ttr-59 (TransThyretin-Related family domain) in Caenorhabditis elegans

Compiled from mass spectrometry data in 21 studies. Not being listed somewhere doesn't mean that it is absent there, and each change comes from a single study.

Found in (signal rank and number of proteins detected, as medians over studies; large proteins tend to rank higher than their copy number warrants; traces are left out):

• dauer larva: rank 790 of 3100 (1 study)
• whole organism: rank 1200 of 4100 (6 studies, 600 to 2800)
• whole worm: rank 780 of 1400 (1 study)
• whole body: rank 1500 of 5100 (4 studies, 1300 to 1500)
• larva: rank 1300 of 3300 (1 study)
• adult worm: rank 1200 of 2100 (1 study)
• gonad: rank 1500 of 2700 (1 study)
• young adult: rank 2500 of 5200 (2 studies, 2100 to 2900)
• whole animal: rank 2500 of 5000 (3 studies, 2100 to 3200)

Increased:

• single whole adult Caenorhabditis elegans worms | adult day 10 vs adult day 1 | 3.7x (n=10)
• single whole adult Caenorhabditis elegans worms | adult day 5 vs adult day 1 | 3x (n=11)
• whole L1 larvae of Caenorhabditis elegans (wild type N2) | UV-B (60 mJ/cm2, 6 h) vs mock treatment | 2.9x (n=5)
• whole L1 larvae of Caenorhabditis elegans lin-52(n771) mutants | UV-B (60 mJ/cm2, 6 h) vs mock treatment | 2.4x (n=5)
• insoluble protein aggregates from Caenorhabditis elegans | day 6 vs day 0, wild type | 2.5x (n=3)
• whole adult C. elegans worms | day 15 vs day 1 of adulthood, wild type | 2x (n=4)
• whole adult Caenorhabditis elegans worms fed E. coli HT115 | adult day 12 vs adult day 2, both control RNAi | 2.9x (n=5)

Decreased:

• whole daf-2(e1370) mutant Caenorhabditis elegans larvae | L3 larvae (exiting dauer) vs dauer larvae | 3.6x (n=3)
• young adult Caenorhabditis elegans worms | vhl-1(ok161) mutant vs wild type | 2.6x (n=3)

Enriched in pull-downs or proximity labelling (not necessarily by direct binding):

• oligo(dT) pull-downs from young adult wild-type Caenorhabditis elegans worms | UV-crosslinked vs non-crosslinked oligo(dT) capture, wild type | quantified only in WT crosslinked (n=2)